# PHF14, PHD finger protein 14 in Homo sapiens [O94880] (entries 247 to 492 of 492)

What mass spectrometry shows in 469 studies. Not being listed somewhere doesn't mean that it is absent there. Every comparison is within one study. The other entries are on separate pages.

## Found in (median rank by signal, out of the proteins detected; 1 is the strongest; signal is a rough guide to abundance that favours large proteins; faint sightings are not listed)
OCI-Ly1 cells | #4200 of 7900 (1 study)
MOLM-13 cells | #4100 of 7600 (2 studies, 3900 to 4300)
peripheral blood AML blasts | #3500 of 5500 (1 study)
MM.1S cells | #4000 of 6900 (4 studies, 3300 to 4600)
PC-3 cells | #4200 of 7600 (3 studies, 2700 to 4600)
1BR3-hTERT cells | #4100 of 7400 (1 study)
A673 cells | #3700 of 5900 (2 studies, 3100 to 4200)
SW1463 cells | #4500 of 8600 (1 study)
cultured cancer cells | #4400 of 8300 (1 study)
astrocytes (Homo sapiens with Severe acute respiratory syndrome coronavirus 2) | #3600 of 5600 (1 study)
RS4;11 cells | #3700 of 5800 (1 study)
SD-1 cells | #3700 of 5700 (1 study)
liver endothelial cells | #4500 of 8400 (1 study)
thoracic aorta | #4000 of 6800 (1 study)
cortical organoids | #3800 of 6100 (1 study)
iPSC-derived astrocytes (Homo sapiens with JC polyomavirus) | #4200 of 7600 (1 study)
UM-UC-3 cells | #3500 of 5200 (1 study)
SW1990 cells | #4100 of 7000 (1 study)
EA.hy926 cells | #4400 of 7900 (2 studies, 3900 to 4800)
prefrontal cortex | #4500 of 8500 (1 study)
lentoid bodies | #4600 of 8700 (1 study)
SET-2 cells | #3800 of 5900 (1 study)
PLB-985 cells | #3800 of 5900 (1 study)
OCI-AML2 cells | #3900 of 6100 (1 study)
endothelial colony forming cells | #4500 of 8300 (1 study)
foreskin fibroblasts | #4200 of 7200 (1 study)
articular chondrocytes | #4200 of 7200 (1 study)
A549 cells (Homo sapiens with Influenza B virus) | #3600 of 5300 (1 study)
PL-21 cells | #3800 of 5700 (1 study)
cardiac endothelial cells | #4600 of 8400 (1 study)
SNU-387 cells | #4000 of 6300 (2 studies, 2800 to 5200)
organotypic epidermis | #4100 of 6700 (1 study)
SKM-1 cells | #3900 of 6000 (1 study)
peripheral blood leukemia cells | #3800 of 5600 (2 studies, 3700 to 3800)
exocrine pancreas | #4200 of 6700 (1 study)
MEG-01 cells | #4300 of 7300 (2 studies, 4200 to 4400)
DKFZ-BT66 cells | #3800 of 5700 (1 study)
iPSC-derived endothelial cells | #4200 of 6700 (1 study)
CD8+ CAR-T cells | #4100 of 6400 (1 study)
MCF10A cells | #4300 of 7200 (5 studies, 3000 to 4800)
skin organoid epidermis | #4300 of 7100 (1 study)
osteoblasts | #4300 of 7100 (1 study)
JeKo-1 cells | #3800 of 5500 (1 study)
leukemic stem/progenitor cells | #4500 of 7800 (1 study)
blood outgrowth endothelial cells | #4700 of 8300 (1 study)
metastatic pancreatic ductal adenocarcinoma tumor | #4300 of 7000 (1 study)
QBI-293 cells | #4300 of 7000 (1 study)
glioma stem cells | #4800 of 8500 (2 studies, 3900 to 5600)
PANC-1 cells | #4400 of 7200 (4 studies, 2800 to 4900)
astrocytes | #3900 of 5600 (1 study)
LS174T cells | #4000 of 6000 (1 study)
H460 cells | #4200 of 6500 (1 study)
ML-2 cells | #4000 of 5800 (1 study)
pancreatic tumor | #4700 of 8200 (2 studies, 4500 to 5000)
bone marrow mesenchymal stem cells | #4400 of 7100 (1 study)
KG-1 cells | #4100 of 6000 (1 study)
EOL-1 cells | #4000 of 5900 (1 study)
Ewing sarcoma cells | #4500 of 7300 (1 study)
ME-1 cells | #4000 of 5800 (1 study)
intestinal organoid monolayers (Homo sapiens with microbial community) | #4200 of 6300 (1 study)
OCI-AML3 cells | #4100 of 6000 (1 study)
Kasumi-1 cells | #4100 of 5900 (1 study)
NCI-H292 cells | #4200 of 6000 (1 study)
pancreas | #4300 of 6200 (1 study)
GAMG cells | #4600 of 7400 (1 study)
NCI-H2030 cells | #4800 of 7900 (1 study)
iPSC-derived microglia | #4400 of 6700 (2 studies, 4400 to 4500)
colon organoids | #4700 of 7500 (1 study)
head and neck squamous cell carcinoma tumor | #5200 of 9200 (1 study)
THP-1 macrophages (Homo sapiens with Vaccinia virus) | #4600 of 7200 (1 study)
THP-1 macrophages | #4700 of 7100 (1 study)
HCT116 cells | #5500 of 9900 (2 studies, 4900 to 6100)
glioblastoma cells | #4700 of 7200 (1 study)
Ishikawa cells | #4600 of 6800 (1 study)
prostate cancer organoids | #4800 of 7100 (1 study)
OECM-1 cells | #4700 of 6700 (1 study)

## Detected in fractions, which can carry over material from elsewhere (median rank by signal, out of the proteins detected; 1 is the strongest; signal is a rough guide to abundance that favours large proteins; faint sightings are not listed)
RPE1 cells, chromatin | #500 of 4600 (1 study)
U2OS cells, chromatin | #540 of 3600 (2 studies, 500 to 580)
HEK293F cells, nucleus | #680 of 5100 (1 study)
Huh7 cells, nucleus | #640 of 4200 (1 study)
HEK293 cells, chromatin | #800 of 4500 (1 study)
fibroblasts, nucleus | #1200 of 6600 (1 study)
fibroblasts, nucleus (Homo sapiens with Murine respirovirus) | #1300 of 6600 (1 study)
KBM-7 cells, chromatin | #960 of 3200 (1 study)
foreskin fibroblasts, nucleus | #1300 of 4500 (1 study)

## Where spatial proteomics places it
chromatin | U2OS cells, A549 cells
nucleus | U2OS cells, HEK293 cells, iNeurons
nucleus, including nucleolus | HCC827 cells, NCI-H322 cells, U251 cells

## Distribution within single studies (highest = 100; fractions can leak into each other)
embryoid bodies 100, induced pluripotent stem cells 67, foreskin fibroblasts 50
HT-29 cells 100, induced pluripotent stem cells 52, RKO cells 42
induced pluripotent stem cells 100, iPSC-derived endothelial cells 29, HUVEC 27
U2OS cells 100, HEK293T cells 90, RPE1 cells 71, HCT116 cells 8
SNU-182 cells 100, Hep3B cells 62, PLC/PRF/5 cells 59, HepG2 cells 57, down to SNU-387 cells 24
SK-MEL-2 cells 100, MCF7 cells 95, LPS141 cells 83, A431 cells 78, down to NCI-H2030 cells 40
HPAC cells 100, MIA PaCa-2 cells 78, PANC-1 cells 67, AsPC-1 cells 66, down to SW1990 cells 30
SNU-182 cells 100, Hep3B cells 63, PLC/PRF/5 cells 59, HepG2 cells 57, down to SNU-387 cells 24
fractions of neural stem cells: nucleus 100, cytosol 4, whole 3

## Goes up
HIV-1 and SARS-CoV-2 co-infection vs mock, in primary human brain astrocytes cultured from healthy cortical tissue: 1.4-fold (n=3)
triple-negative breast tumor vs matched adjacent non-tumor tissue, in surgically resected breast tissue from patients with triple-negative breast cancer: 1.7-fold (n=9)
embryoid bodies vs iPSCs, in embryoid bodies differentiated from human hi12 iPSCs vs human hi12 induced pluripotent stem cells: 1.4-fold (n=3)
neoplastic parenchyma vs histologically healthy acinar parenchyma, in microdissected parenchymal regions of pancreas from pancreatic ductal adenocarcinoma patients: 2.2-fold (n=9)
MLN4924 (2 µM, 24 h) vs DMSO, in human HEK293T cells: 2.3-fold (n=3)
cPDS vs untreated, in human HEK293T cells: 1.6-fold (n=5)
MLN4924 vs DMSO in complete medium, in human HEK293T cells: 1.6-fold (n=4)
Ngn2-induced neurons (18 days) vs hiPSCs, in human hiPSC-derived Ngn2-induced neurons vs human hiPSCs: 4.1-fold (n=2)
iPSC 201B7 vs parental dermal fibroblasts, in human induced pluripotent stem cells 201B7 vs human dermal fibroblasts HDF1388 in culture: 1.9-fold (n=3)
day 3 of neuronal differentiation vs undifferentiated iPSCs, in human KOLF2.1J iPSCs differentiated into neurons in culture: 1.6-fold (n=5)
day 7 of neuronal differentiation vs undifferentiated iPSCs, in human KOLF2.1J iPSCs differentiated into neurons in culture: 1.7-fold (n=5)
day 4 of differentiation vs day 0 iPSCs, in human Ff-I01 iPSCs differentiated into hepatocyte-like cells in 2D culture: 1.7-fold (n=2)
day 7 of differentiation vs day 0 iPSCs, in human Ff-I01 iPSCs differentiated into hepatocyte-like cells in 2D culture: 2.7-fold (n=3)
day 9 of differentiation vs day 0 iPSCs, in human Ff-I01 iPSCs differentiated into hepatocyte-like cells in 2D culture: 2.3-fold (n=3)
day 11 of differentiation vs day 0 iPSCs, in human Ff-I01 iPSCs differentiated into hepatocyte-like cells in 2D culture: 2.1-fold (n=3)
day 13 of differentiation vs day 0 iPSCs, in human Ff-I01 iPSCs differentiated into hepatocyte-like cells in 2D culture: 1.6-fold (n=3)
8 days vs 0 min of differentiation, in human pluripotent stem cells differentiating into cerebral organoids: 1.4-fold (n=4)

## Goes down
PeS-9 (4 µM, 48 h) vs DMSO vehicle, in human 22Rv1 prostate cancer cells: 1.7-fold (n=3)
22Rv1 prostate cancer cells vs benign RWPE-1 cells, both in MEM, in human 22Rv1 prostate cancer cells vs human RWPE-1 benign prostate epithelial cells: 4.8-fold (n=3)
PR8 virus with NS1 F103/M106 infection vs mock, in human A549 cells: 1.7-fold (n=6)
SARS-CoV-2 infection (24 h) vs mock, in human Calu-3 cells: 1.3-fold (n=3)
day 120 vs day 0 of differentiation, in human cerebral organoids derived from stem cells: 1.4-fold (n=4)
cortical organoids (BrainPhys medium) vs undifferentiated iPSCs, in 10-week cortical organoids differentiated from human induced pluripotent stem cells vs human induced pluripotent stem cells (UCLiOO017-A-1 line): 1.7-fold (n=3)
5 µM FRB44 vs untreated, in patient-derived GNS166 glioma stem cells cultured as adherent neural stem cell cultures: 1.5-fold (n=4)
gefitinib-resistant HCC827/GR vs parental HCC827, in human HCC827 lung adenocarcinoma cells: 1.5-fold (n=3)
miR-34a vs negative control siRNA, in human HEK293T cells: 1.3-fold (n=5)
Inflachromene (5 days) vs untreated, in proliferative early-passage human IMR90 lung fibroblasts: 1.9-fold (n=3)
day 2 vs day 0 of neuronal differentiation, in H9 human embryonic stem cells differentiating into induced neurons by NGN2 induction: 1.6-fold (n=2)
day 4 vs day 0 of neuronal differentiation, in H9 human embryonic stem cells differentiating into induced neurons by NGN2 induction: 1.6-fold (n=2)
day 6 vs day 0 of neuronal differentiation, in H9 human embryonic stem cells differentiating into induced neurons by NGN2 induction: 1.6-fold (n=2)
day 60 vs day 5 of maturation, wild type, in human iPSC-derived cardiomyocytes: 2.5-fold (n=3)
day 60 vs day 5 of maturation, cTnC D65A mutant, in human iPSC-derived cardiomyocytes: 4.4-fold (n=3)
iPSC-derived endothelial cells (day 21) vs undifferentiated iPSCs, in human iPSC-derived endothelial cells vs human induced pluripotent stem cells: 2.6-fold (n=3)
apical-out suspension culture vs Matrigel culture, both in differentiation medium for 6 days, in human jejunal enteroids derived from adult stem cells: 3-fold (n=4)
heat shock (1 h recovery) vs mock shock, in NP-40-soluble proteins of human K562 cells: 1.4-fold (n=3)
ATP6V1E1 knockdown vs non-targeting control, in lysosomes isolated by Lyso-IP from human K562 CRISPRi cells (total lysosomal extract): 1.9-fold (n=3)
LNCaP prostate cancer cells vs benign RWPE-1 cells, both in MEM, in human LNCaP prostate cancer cells vs human RWPE-1 benign prostate epithelial cells: quantified only in RWPE-1 MEM (n=3)
palbociclib (7 days) vs DMSO, in serum-containing medium, in human MDA-MB-231 breast cancer cells: 1.3-fold (n=2)
palbociclib (7 days) vs DMSO, serum-free medium for the last 24 h, in human MDA-MB-231 breast cancer cells: 1.5-fold (n=3)
doxycycline-induced EWSR1-FLI1 knockdown vs untreated, in human MHH-ES-1 Ewing sarcoma cells with doxycycline-inducible EWSR1-FLI1 shRNA: 1.6-fold (n=3)
DOT1L inhibitor plus EZH2 inhibitor vs DMSO, in human OCI-Ly8 diffuse large B cell lymphoma cells: 2.4-fold (n=4)
5 uM brequinar (7 days) vs DMSO, in human PaTu-8902 pancreatic cancer cells: 1.3-fold (n=3)
PC3 prostate cancer cells vs benign RWPE-1 cells, both in MEM, in human PC3 prostate cancer cells vs human RWPE-1 benign prostate epithelial cells: 1.6-fold (n=3)
day 3 vs day 0 of neuronal induction, 3D culture, in human ReNcell neural stem cells differentiated into neurons: 1.6-fold (n=2)
day 18 vs day 0 of neuronal induction, 3D culture, in human ReNcell neural stem cells differentiated into neurons: 1.3-fold (n=2)
palbociclib alone (enlarged) vs palbociclib plus Torin1 for 6 days, in human RPE1 cells arrested in G1 with palbociclib: 1.5-fold (n=3)
doxycycline-induced EWSR1-FLI1 knockdown vs untreated, in human SK-ES-1 Ewing sarcoma cells with doxycycline-inducible EWSR1-FLI1 shRNA: 1.5-fold (n=3)
500 nM decitabine vs untreated, in human SKOV3-IP1 ovarian cancer cells: 2.1-fold (n=3)
etoposide-resistant WERI-ETOR vs parental WERI-RB1, in human WERI-RB1 retinoblastoma cells: 2-fold (n=5)

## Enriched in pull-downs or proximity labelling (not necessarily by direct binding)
SpCas9-Flag pull-down vs negative control pull-down, in anti-FLAG pull-downs from human DU145 cells: 3.2-fold (n=3)
HMGN5-GFP pull-down vs GFP alone, in anti-GFP pull-downs from human Flp-In cells expressing GFP, induced with doxycycline: 2.3-fold (n=3)
BirA*-GR pull-down vs BirA* alone, both with dexamethasone, in BioID streptavidin pull-downs of BirA*-GR from human Flp-In T-REx 293 cells vs streptavidin pull-downs of BirA* control from human Flp-In T-REx 293 cells: quantified only in GR Dex (n=2)
BirA*-ALKBH5 pull-down vs BirA* alone, in streptavidin BioID pull-downs from human HEK293 T-REx Flp-In cells: quantified only in ALKBH5 bait (n=3)
anti-FLAG (FLAG-TCF7L1) pull-down vs IgG control, in chromatin immunoprecipitates from doxycycline-induced human H9-TCF7L1 embryonic stem cells: quantified only in FLAG-TCF7L1 (n=3)
anti-CCT3 IP vs mock IgG IP, nuclear fraction, in pull-downs from the nuclear fraction of DSP-crosslinked human HEK293-F cells: quantified only in nucleus CCT3 (n=4)
N-terminal BirA-PAX3-FOXO1 proximity labelling vs BirA alone, in streptavidin pull-downs of biotinylated proteins from human HEK293T cells: quantified only in N-BirA PAX3-FOXO1 (n=4)
C-terminal BirA-PAX3-FOXO1 proximity labelling vs BirA alone, in streptavidin pull-downs of biotinylated proteins from human HEK293T cells: quantified only in C-BirA PAX3-FOXO1 (n=4)
organic solvent extraction followed by Ti4+-IMAC capture vs total cell lysate, in human 293T cells: 18-fold (n=3)
nucleosome pull-down vs empty beads, in streptavidin-bead pull-downs from human HEK293T cell lysate: 27-fold (n=3)
chromatosome (unmodified H1.2) pull-down vs empty beads, in streptavidin-bead pull-downs from human HEK293T cell lysate: 24-fold (n=3)
MBD3-3xFLAG pull-down vs untagged control pull-down, in anti-FLAG pull-downs from nuclear extract of human induced pluripotent stem cells: quantified only in MBD3-FLAG (n=3)
StcE E447D pull-down vs unenriched lysate, in StcE E447D mucin pull-downs from human K562 leukemia cell lysate vs human K562 leukemia cell lysate: 9.6-fold (n=3)
H3K9me3-targeted ProtA-Turbo vs IgG-targeted control, in streptavidin pull-downs after antibody-targeted ProtA-Turbo biotinylation in human MCF7 cells: 2.5-fold (n=3)
ERα BAR vs no-primary-antibody control, in BAR pull-downs from human MCF7 cells: quantified only in ERα BAR (n=3)
IRF9-TurboID vs TurboID-GFP, both with IFN-α2 for 20 min, in streptavidin pull-downs of biotinylated proteins from human MRC-5/hTERT lung fibroblasts expressing TurboID fusions: quantified only in IRF9 20 min (n=3)
IRF9-TurboID vs TurboID-GFP, both with IFN-α2 for 120 min, in streptavidin pull-downs of biotinylated proteins from human MRC-5/hTERT lung fibroblasts expressing TurboID fusions: quantified only in IRF9 120 min (n=3)
JUN IP in DMSO-treated cells vs JUN IP in JUN-knockout cells, in anti-JUN immunoprecipitates from nuclear extracts of human SAOS-2 cells: quantified only in DMSO IP (n=4)
UVC-irradiated EdU-labelled vs non-irradiated EdU-labelled, in anti-EdU/streptavidin pull-downs of repaired chromatin from hTert-immortalised human skin fibroblasts: 5-fold (n=3)
UVC-irradiated EdU-labelled vs UVC-irradiated unlabelled, in anti-EdU/streptavidin pull-downs of repaired chromatin from hTert-immortalised human skin fibroblasts: 6.6-fold (n=3)
XPC-GFP pull-down vs GFP-NLS pull-down, both UV-C irradiated, in anti-GFP pull-downs from human U2OS (FRT) XPC-knockout cells expressing GFP-tagged proteins: 6-fold (n=4)
anti-SUMO2/3 IP vs control IgG IP, in wild-type cells, in immunoprecipitates from human U2OS cells: quantified only in WT SUMO2/3 IP (n=3)
anti-SUMO2/3 IP vs control IgG IP, in SENP3 knockout cells, in immunoprecipitates from human U2OS cells: quantified only in KO SUMO2/3 IP (n=3)
H3K9me3-targeted ProtA-Turbo vs IgG-targeted control, in streptavidin pull-downs after antibody-targeted ProtA-Turbo biotinylation in human U937 cells: 7.2-fold (n=3)
SUMO2/3 pull-down vs IgG control pull-down, vehicle-treated, in RIME chromatin pull-downs from human VCaP cells: 12-fold (n=3)

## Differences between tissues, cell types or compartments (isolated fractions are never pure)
nucleus vs cytosol, resting cells, in Homo sapiens CD4+ T cells: 9-fold higher (n=3)
nucleus vs cytoplasm in mock-infected cells, in Homo sapiens cultured cells: 100-fold higher (n=4)
fibroblasts vs iPSCs, in Homo sapiens: 1.3-fold lower (n=3)
foreskin fibroblasts vs HS980 embryonic stem cells, in Homo sapiens: 1.5-fold higher (n=3)
nuclear vs cytoplasmic fraction, mock-infected, in Homo sapiens foreskin fibroblasts: quantified only in Nucleus mock (n=3)
nuclear fraction vs cytoplasmic fraction, in Homo sapiens HEK293F cells: quantified only in nucleus input (n=4)
HLE cells vs PH5CH hepatocytes, in Homo sapiens: 1.8-fold lower (n=3)
HT-29 cells vs iPSCs, in Homo sapiens: 1.9-fold higher (n=3)
HUVECs vs iPSCs, in Homo sapiens: 3.6-fold lower (n=3)
nucleus vs whole cell input, in human neural stem cells: 29-fold higher (n=4)
nucleus vs cytosol, in human neural stem cells: 23-fold higher (n=4)
hSYN1::dTomato+ neurons vs SOX2::EGFP+ progenitors at day 40, in Homo sapiens: 1.4-fold higher (n=3)
hSYN1::dTomato+ neurons vs SOX2::EGFP+ progenitors at day 60, in Homo sapiens: 1.5-fold higher (n=3)
hSYN1::dTomato+ neurons vs SOX2::EGFP+ progenitors at day 90, in Homo sapiens: 1.3-fold higher (n=3)
SCC-25 cells vs HSC-6 cells, in Homo sapiens: 1.6-fold lower (n=3)

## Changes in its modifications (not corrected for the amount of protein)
K435 acetylation (O94880): HDAC3 knockout with catalytically inactive HDAC3 vs wild type, in human HAP1 cells: 1.6-fold higher (n=3)
K94 acetylation (O94880): MS-275 (3 µM, 24 h) vs untreated, in human HAP1 cells: 1.4-fold lower (n=3)
S208 phosphorylation (O94880): 2 µM rosiglitazone vs solvent control, in differentiated human SGBS adipocytes at day 12: quantified only in solvent (n=4)
S208 phosphorylation (O94880): differentiated adipocytes (solvent) vs preadipocytes, in differentiated human SGBS adipocytes at day 12 vs human SGBS preadipocytes: 2.7-fold higher (n=4)
S208 phosphorylation (O94880): SCF (8 min) vs untreated, in human skin-derived mast cells cultured from skin: quantified only in SCF 8 min (n=3)
S25 phosphorylation (O94880): long-term estrogen-deprived (LTED) vs parental, both serum-starved and unstimulated, in human MCF7 breast cancer cells: 6.7-fold higher (n=3)
S290 phosphorylation (O94880): 10% serum (10 min) vs untreated, in human BT-474 cells: 1.6-fold higher (n=4)
S290 phosphorylation (O94880): 10% serum (10 min) vs untreated, in human ML-1 cells: 2.6-fold lower (n=4)
S290 phosphorylation (O94880): cisplatin for 24 h vs untreated, V5 control cells, in human OVCAR5 ovarian cancer cells: 1.9-fold higher (n=4)
S290 phosphorylation (O94880): cisplatin for 24 h vs untreated, V5-CT45 cells, in human OVCAR5 ovarian cancer cells: 1.7-fold higher (n=4)
S290 phosphorylation (O94880): vvDD-IL2 vaccinia virus infection vs mock, in human PANC-1 pancreatic carcinoma cells: 1.4-fold higher (n=4)
S290 phosphorylation (O94880): 4 days vs 0 min of differentiation, in human pluripotent stem cells differentiating into cerebral organoids: 1.4-fold higher (n=4)
S290 phosphorylation (O94880): 8 days vs 0 min of differentiation, in human pluripotent stem cells differentiating into cerebral organoids: 1.4-fold higher (n=4)
S290 phosphorylation (O94880): LB-100 (4 µM, 12 h) vs untreated, in human SW-480 colorectal adenocarcinoma cells: 2.8-fold lower (n=4)
S290 phosphorylation (O94880): MRTX1257 (72 h) vs DMSO, in human SW837 colorectal cancer cells: 1.4-fold higher (n=4)
S290 phosphorylation (O94880): thapsigargin (1 h) vs DMSO control, in human U2OS cells: 3.9-fold higher (n=4)
S298 phosphorylation (O94880): 4 days vs 0 min of differentiation, in human pluripotent stem cells differentiating into cerebral organoids: 1.8-fold higher (n=4)
S298 phosphorylation (O94880): 8 days vs 0 min of differentiation, in human pluripotent stem cells differentiating into cerebral organoids: 1.6-fold higher (n=4)
S302 phosphorylation (O94880): MRTX1257 (24 h) vs DMSO, in human MIA PaCa-2 pancreatic cancer cells: 1.4-fold lower (n=4)
S302 phosphorylation (O94880): cisplatin for 24 h vs untreated, V5 control cells, in human OVCAR5 ovarian cancer cells: 1.8-fold higher (n=4)
S302 phosphorylation (O94880): cisplatin for 24 h vs untreated, V5-CT45 cells, in human OVCAR5 ovarian cancer cells: 1.6-fold higher (n=4)
S302 phosphorylation (O94880): USP7 inhibitor (4 h) vs untreated, in human retinal pigment epithelial cells: 1.3-fold lower (n=2)
S302 phosphorylation (O94880): okadaic acid vs untreated, in human retinal pigment epithelial cells: 1.7-fold higher (n=3)
S308 phosphorylation (O94880): 10% serum (10 min) vs untreated, in human HaCaT cells: 13-fold higher (n=4)
S308 phosphorylation (O94880): vvDD-IL2 vaccinia virus infection vs mock, in human PANC-1 pancreatic carcinoma cells: 1.3-fold lower (n=4)
S530 phosphorylation (O94880): 8 days vs 0 min of differentiation, in human pluripotent stem cells differentiating into cerebral organoids: 1.6-fold higher (n=4)
S59 phosphorylation (O94880): vvDD-IL2 vaccinia virus infection vs mock, in human PANC-1 pancreatic carcinoma cells: 2.2-fold lower (n=4)
S835 phosphorylation (O94880): 30 min anti-IgM stimulation vs unstimulated, both with DMSO solvent, in human BL-2 Burkitt lymphoma cells: 3.3-fold higher (n=2)
S835 phosphorylation (O94880): 10% serum (10 min) vs untreated, in human BT-474 cells: 8.5-fold higher (n=4)
S835 phosphorylation (O94880): 10% serum (10 min) vs untreated, in human cardiac myocytes (HCM) in culture: 3.7-fold higher (n=4)
S835 phosphorylation (O94880): 10% serum (10 min) vs untreated, in human DLD-1 cells: 7.1-fold higher (n=4)
S835 phosphorylation (O94880): MRTX1257 (24 h) vs DMSO, in human NCI-H358 lung cancer cells: 1.7-fold lower (n=4)
S835 phosphorylation (O94880): 10% serum (10 min) vs untreated, in human HaCaT cells: 11-fold higher (n=4)
S835 phosphorylation (O94880): activation for 15 min vs unstimulated, in human Jurkat T cells: 3.5-fold higher (n=3)
S835 phosphorylation (O94880): activation for 6 h vs unstimulated, in human Jurkat T cells: 1.7-fold higher (n=3)
S835 phosphorylation (O94880): FGF4 (1 h) vs untreated, in human MCF-7 breast cancer cells: 6.8-fold higher (n=3)
S835 phosphorylation (O94880): EGF 5 nM (10 min) vs unstimulated in parental cells, in human MCF7 breast cancer cells: 6.8-fold higher (n=3)
S835 phosphorylation (O94880): EGF 5 nM (10 min) vs unstimulated in LTED cells, in human MCF7 breast cancer cells: 7.1-fold higher (n=3)
S835 phosphorylation (O94880): MRTX1257 (24 h) vs DMSO, in human MIA PaCa-2 pancreatic cancer cells: 1.4-fold lower (n=4)
S835 phosphorylation (O94880): 10% serum (10 min) vs untreated, in human MIA PaCa-2 cells: 1.8-fold higher (n=4)
S835 phosphorylation (O94880): 10% serum (10 min) vs untreated, in human ML-1 cells: 2.3-fold higher (n=4)
S835 phosphorylation (O94880): vvDD-IL2 vaccinia virus infection vs mock, in human PANC-1 pancreatic carcinoma cells: 2.4-fold higher (n=4)
S835 phosphorylation (O94880): SCF (8 min) vs untreated, in human skin-derived mast cells cultured from skin: 12-fold higher (n=3)
S835 phosphorylation (O94880): SCF (30 min) vs untreated, in human skin-derived mast cells cultured from skin: 14-fold higher (n=3)
S835 phosphorylation (O94880): SCF (8 min) vs untreated, in human skin-derived mast cells cultured from foreskin tissue: 12-fold higher (n=3)
S835 phosphorylation (O94880): SCF (30 min) vs untreated, in human skin-derived mast cells cultured from foreskin tissue: 14-fold higher (n=3)
S835 phosphorylation (O94880): 4 days vs 0 min of differentiation, in human pluripotent stem cells differentiating into cerebral organoids: 1.5-fold higher (n=4)
S835 phosphorylation (O94880): additional 10% serum (10 min) vs untreated, in human SU-DHL-4 cells: 2.9-fold higher (n=4)
S835 phosphorylation (O94880): LB-100 (4 µM, 12 h) vs untreated, in human SW-480 colorectal adenocarcinoma cells: 2.2-fold higher (n=4)
S835 phosphorylation (O94880): trametinib (1 µM, 2 h) vs DMSO, in human WM239a melanoma cells stably expressing BRAF V600E: 4.4-fold lower (n=4)
S84 phosphorylation (O94880): vvDD-IL2 vaccinia virus infection vs mock, in human PANC-1 pancreatic carcinoma cells: 1.3-fold higher (n=4)
S84 phosphorylation (O94880): 4 days vs 0 min of differentiation, in human pluripotent stem cells differentiating into cerebral organoids: 1.5-fold higher (n=4)
T287 phosphorylation (O94880): 10% serum (10 min) vs untreated, in human MIA PaCa-2 cells: 7.9-fold higher (n=4)
T287 phosphorylation (O94880): cisplatin for 24 h vs untreated, V5 control cells, in human OVCAR5 ovarian cancer cells: 2.3-fold higher (n=4)
T287 phosphorylation (O94880): cisplatin for 24 h vs untreated, V5-CT45 cells, in human OVCAR5 ovarian cancer cells: 2.1-fold higher (n=4)
T287 phosphorylation (O94880): vvDD-IL2 vaccinia virus infection vs mock, in human PANC-1 pancreatic carcinoma cells: 1.5-fold higher (n=4)
T287 phosphorylation (O94880): LB-100 (4 µM, 12 h) vs untreated, in human SW-480 colorectal adenocarcinoma cells: 2-fold lower (n=4)
T287 phosphorylation (O94880): MRTX1257 (72 h) vs DMSO, in human SW837 colorectal cancer cells: 1.4-fold higher (n=4)
T287 phosphorylation (O94880): ionizing irradiation vs untreated, RNA-Bee lysis, in human U2OS osteosarcoma cells: 1.7-fold lower (n=3)
Y623 phosphotyrosine (O94880): pirtobrutinib vs DMSO in wild-type BTK cells, in human TMD8 lymphoma cells expressing BTK: 1.8-fold lower (n=2)